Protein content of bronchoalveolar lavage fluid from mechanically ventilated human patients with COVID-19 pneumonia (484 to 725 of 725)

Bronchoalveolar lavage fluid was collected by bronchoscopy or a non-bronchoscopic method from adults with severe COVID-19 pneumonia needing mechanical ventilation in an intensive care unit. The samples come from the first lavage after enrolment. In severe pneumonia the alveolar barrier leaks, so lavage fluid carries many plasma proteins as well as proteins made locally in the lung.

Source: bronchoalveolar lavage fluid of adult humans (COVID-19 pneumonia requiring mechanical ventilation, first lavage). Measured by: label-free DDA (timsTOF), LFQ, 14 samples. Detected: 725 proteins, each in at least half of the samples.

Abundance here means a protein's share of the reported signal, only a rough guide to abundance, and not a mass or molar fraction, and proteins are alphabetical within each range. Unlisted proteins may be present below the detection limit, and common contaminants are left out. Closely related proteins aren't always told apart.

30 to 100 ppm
gene	description
ABHD14B	Putative protein-lysine deacylase ABHD14B
ACTR2	Actin-related protein 2
ACTR3	Actin-related protein 3
AHNAK	Neuroblast differentiation-associated protein AHNAK
ALCAM	CD166 antigen
ALDH16A1	Aldehyde dehydrogenase family 16 member A1
ALDOC	Fructose-bisphosphate aldolase C
ANG	Angiogenin
ANXA11	Annexin A11
ANXA6	Annexin A6
ANXA7	Annexin A7
APOC3	Apolipoprotein C-III
BAIAP2	BAR/IMD domain-containing adapter protein 2
BCAM	Basal cell adhesion molecule
C1QC	Complement C1q subcomponent subunit C
C8B	Complement component C8 beta chain
CA2	Carbonic anhydrase 2
CAMP	Cathelicidin antimicrobial peptide
CAPNS1	Calpain small subunit 1
CARHSP1	Calcium-regulated heat-stable protein 1
CD93	Complement component C1q receptor
CEACAM8	Cell adhesion molecule CEACAM8
CHI3L1	Chitinase-3-like protein 1
CKB	Creatine kinase B-type
CMPK1	UMP-CMP kinase
CNDP2	Cytosolic non-specific dipeptidase
COL1A1	Collagen alpha-1(I) chain
COL3A1	Collagen alpha-1(III) chain
CORO1B	Coronin-1B
CORO1C	Coronin-1C
CRIP1	Cysteine-rich protein 1
CTSH	Pro-cathepsin H
DPYSL2	Dihydropyrimidinase-related protein 2
E7ETN3	Complement C2
EDF1	Endothelial differentiation-related factor 1
EEF1D	Elongation factor 1-delta
EIF4B	Eukaryotic translation initiation factor 4B
ERICH3	Glutamate-rich protein 3
EWSR1	RNA-binding protein EWS
FAM107B	Protein FAM107B
FAM3D	Protein FAM3D
FCGR2A/FCGR2C	Low affinity immunoglobulin gamma Fc region receptor II-a
FCGR3A	Low affinity immunoglobulin gamma Fc region receptor III-A
FKBP15	FK506-binding protein 15
FUS	RNA-binding protein FUS
G6PD	Glucose-6-phosphate 1-dehydrogenase
GBE1	1,4-alpha-glucan-branching enzyme
GBP1	Guanylate-binding protein 1
GDI2	Rab GDP dissociation inhibitor beta
GLOD4	Glyoxalase domain-containing protein 4
GNB2	Guanine nucleotide-binding protein G(I)/G(S)/G(T) subunit beta-2
GOT1	Aspartate aminotransferase, cytoplasmic
GRB2	Growth factor receptor-bound protein 2
GSTA1/GSTA2/GSTA3	Glutathione S-transferase A1
GSTO1	Glutathione S-transferase omega-1
H2BC3/H2BC21/H2BC17/…	Histone H2B type 1-B
HDLBP	Vigilin
HINT1	Adenosine 5'-monophosphoramidase HINT1
HLA-B	HLA class I histocompatibility antigen, B alpha chain
HLA-C	HLA class I histocompatibility antigen, C alpha chain
HNRNPH1	Heterogeneous nuclear ribonucleoprotein H
HNRNPUL2	Heterogeneous nuclear ribonucleoprotein U-like protein 2
HSPD1	60 kDa heat shock protein, mitochondrial
IGHD	Immunoglobulin heavy constant delta
IGKV1-17	Immunoglobulin kappa variable 1-17
IGLV2-14	Immunoglobulin lambda variable 2-14
ILF3	Interleukin enhancer-binding factor 3
ITGAM	Integrin alpha-M
JPT1	Jupiter microtubule associated homolog 1
KCTD12	BTB/POZ domain-containing protein KCTD12
KHSRP	Far upstream element-binding protein 2
KPNB1	Importin subunit beta-1
KRT19	Keratin, type I cytoskeletal 19
LAMB1	Laminin subunit beta-1
LGALS1	Galectin-1
LPO	Lactoperoxidase
LTA4H	Leukotriene A-4 hydrolase
MAP4	Microtubule-associated protein 4
MIF	Macrophage migration inhibitory factor
MMP8	Neutrophil collagenase
MNDA	Myeloid cell nuclear differentiation antigen
MTDH	Protein LYRIC
MTPN	Myotrophin
MUC4	Mucin-4
MVP	Major vault protein
MYH14	Myosin-14
MYL12B/MYL12A/MYL9	Myosin regulatory light chain 12B
NAMPT	Nicotinamide phosphoribosyltransferase
NAP1L4	Nucleosome assembly protein 1-like 4
NAPA	Alpha-soluble NSF attachment protein
NARS1	Asparagine--tRNA ligase, cytoplasmic
NCF1/NCF1B/NCF1C	Neutrophil cytosol factor 1
NONO	Non-POU domain-containing octamer-binding protein
NUDC	Nuclear migration protein nudC
NUDT5	ADP-sugar pyrophosphatase
NUMA1	Nuclear mitotic apparatus protein 1
OGFR	Opioid growth factor receptor
OSTF1	Osteoclast-stimulating factor 1
PA2G4	Proliferation-associated protein 2G4
PDCD6IP	Programmed cell death 6-interacting protein
PDIA4	Protein disulfide-isomerase A4
PDLIM1	PDZ and LIM domain protein 1
PLAUR	Urokinase plasminogen activator surface receptor
PLEC	Plectin
PLS3	Plastin-3
PNP	Purine nucleoside phosphorylase
PPA1	Inorganic pyrophosphatase
PPBP	Platelet basic protein
PRDX2	Peroxiredoxin-2
PRKAR1A	cAMP-dependent protein kinase type I-alpha regulatory subunit
PRSS8	Prostasin
PSMB8	Proteasome subunit beta type-8
PTPN6	Tyrosine-protein phosphatase non-receptor type 6
PVR	Poliovirus receptor
PYCARD	Apoptosis-associated speck-like protein containing a CARD
QDPR	Dihydropteridine reductase
RAB10	Ras-related protein Rab-10
RAB7A	Ras-related protein Rab-7a
RAC1	Ras-related C3 botulinum toxin substrate 1
RCC2	Protein RCC2
RHOG	Rho-related GTP-binding protein RhoG
RNASE4	Ribonuclease 4
RNASET2	Ribonuclease T2
RUVBL2	RuvB-like 2
SARS1	Serine--tRNA ligase, cytoplasmic
SDCBP	Syntenin-1
SELENOP	Selenoprotein P
SERPINA10	Protein Z-dependent protease inhibitor
SF1	Splicing factor 1
SF3A1	Splicing factor 3A subunit 1
SFN	14-3-3 protein sigma
SFTPD	Pulmonary surfactant-associated protein D
SLC6A14	Sodium- and chloride-dependent neutral and basic amino acid transporter B(0+)
SOD3	Extracellular superoxide dismutase [Cu-Zn]
SPTB	Spectrin beta chain, erythrocytic
ST13/ST13P4/ST13P5	Hsc70-interacting protein
SUMO2	Small ubiquitin-related modifier 2
TCEAL3	Transcription elongation factor A protein-like 3
TCN1	Transcobalamin-1
TCP1	T-complex protein 1 subunit alpha
TES	Testin
TOM1	Target of Myb1 membrane trafficking protein
TPM1	Tropomyosin alpha-1 chain
TSNAX	Translin-associated protein X
UBE2L3	Ubiquitin-conjugating enzyme E2 L3
UBE2V1	Ubiquitin-conjugating enzyme E2 variant 1
VAPA	Vesicle-associated membrane protein-associated protein A
WDR1	WD repeat-containing protein 1
YBX3	Y-box-binding protein 3
YWHAQ	14-3-3 protein theta

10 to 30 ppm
gene	protein
ACAT2	Acetyl-CoA acetyltransferase, cytosolic
ALAD	Delta-aminolevulinic acid dehydratase
ARHGAP18	Rho GTPase-activating protein 18
ASAH1	Acid ceramidase
ATP1A1	Sodium/potassium-transporting ATPase subunit alpha-1
ATRN	Attractin
BAG3	BAG family molecular chaperone regulator 3
BCAS1	Breast carcinoma-amplified sequence 1
BLVRB	Flavin reductase (NADPH)
BST2	Bone marrow stromal antigen 2
CALU	Calumenin
CAPN1	Calpain-1 catalytic subunit
CBR1	Carbonyl reductase [NADPH] 1
CCT3	T-complex protein 1 subunit gamma
CCT4	T-complex protein 1 subunit delta
CES1	Liver carboxylesterase 1
COPS3	COP9 signalosome complex subunit 3
CTSZ	Cathepsin Z
DAG1	Dystroglycan 1
DDAH1	N(G),N(G)-dimethylarginine dimethylaminohydrolase 1
DEK	Protein DEK
DSTN	Destrin
EEA1	Early endosome antigen 1
EIF4A1/EIF4A2	Eukaryotic initiation factor 4A-I
EIF5A/EIF5AL1/EIF5A2	Eukaryotic translation initiation factor 5A-1
EPS15	Epidermal growth factor receptor substrate 15
ESD	S-formylglutathione hydrolase
EVL	Ena/VASP-like protein
FKBP3	Peptidyl-prolyl cis-trans isomerase FKBP3
FLOT1	Flotillin-1
GANAB	Neutral alpha-glucosidase AB
GPX1	Glutathione peroxidase 1
HAGH	Hydroxyacylglutathione hydrolase, mitochondrial
HNRNPA3	Heterogeneous nuclear ribonucleoprotein A3
HNRNPF	Heterogeneous nuclear ribonucleoprotein F
HSPA9	Stress-70 protein, mitochondrial
IGHA2	Immunoglobulin heavy constant alpha 2
IGHV1-46	Immunoglobulin heavy variable 1-46
IGLV3-27	Immunoglobulin lambda variable 3-27
IGLV7-43	Immunoglobulin lambda variable 7-43
KTN1	Kinectin
LEG1	Protein LEG1 homolog
LPA	Apolipoprotein(a)
LTBP2	Latent-transforming growth factor beta-binding protein 2
LZTFL1	Leucine zipper transcription factor-like protein 1
MARCKSL1	MARCKS-related protein
MRC1	Macrophage mannose receptor 1
NSFL1C	NSFL1 cofactor p47
PAG1	Phosphoprotein associated with glycosphingolipid-enriched microdomains 1
PDXK	Pyridoxal kinase
PHPT1	14 kDa phosphohistidine phosphatase
PRB4	Basic salivary proline-rich protein 4
PSMA2	Proteasome subunit alpha type-2
PSMB2	Proteasome subunit beta type-2
PTPRC	Receptor-type tyrosine-protein phosphatase C
PYM1	Partner of Y14 and mago
RAD23B	UV excision repair protein RAD23 homolog B
RAP1B/RAP1BL	Ras-related protein Rap-1b
RPL10A	Large ribosomal subunit protein uL1
RPL5	Large ribosomal subunit protein uL18
RPS12	Small ribosomal subunit protein eS12
RPS20	Small ribosomal subunit protein uS10
SAA2	Serum amyloid A-2 protein
SASH3	SAM and SH3 domain-containing protein 3
SELL	L-selectin
SEPTIN2	Septin-2
SEPTIN7	Septin-7
SEPTIN9	Septin-9
SMC3	Structural maintenance of chromosomes protein 3
SNRNP70	U1 small nuclear ribonucleoprotein 70 kDa
SNX5	Sorting nexin-5
SPTBN1	Spectrin beta chain, non-erythrocytic 1
TMC4	Voltage-gated chloride channel TMC4
TMC5	Transmembrane channel-like protein 5
TMOD3	Tropomodulin-3
TMPO	Lamina-associated polypeptide 2, isoforms beta/gamma
TSTD1	Thiosulfate:glutathione sulfurtransferase
UBE2V2	Ubiquitin-conjugating enzyme E2 variant 2
VAMP8	Vesicle-associated membrane protein 8
WASHC2A/WASHC2C	WASH complex subunit 2A
WIPF1	WAS/WASL-interacting protein family member 1

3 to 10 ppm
gene	protein_name
CCT6A	T-complex protein 1 subunit zeta
CHIT1	Chitotriosidase-1
CST4	Cystatin-S
CXCL17	C-X-C motif chemokine 17
HEXB	Beta-hexosaminidase subunit beta
HNRNPM	Heterogeneous nuclear ribonucleoprotein M
PLTP	Phospholipid transfer protein
SH3KBP1	SH3 domain-containing kinase-binding protein 1
SSB	Lupus La protein
TPM2	Tropomyosin beta chain
VPS4B	Vacuolar protein sorting-associated protein 4B